**LPE 16:0_0:0**

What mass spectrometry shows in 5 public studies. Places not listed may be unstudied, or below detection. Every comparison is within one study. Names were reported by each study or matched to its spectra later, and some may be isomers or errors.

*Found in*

blood plasma (Homo sapiens) — 3 studies
blood serum (Homo sapiens) — 1 study
U2OS cells (Homo sapiens) — 1 study
blood plasma (Mus musculus) — 1 study

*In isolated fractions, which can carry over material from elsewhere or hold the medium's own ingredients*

platelets, platelet releasate (Homo sapiens) — 1 study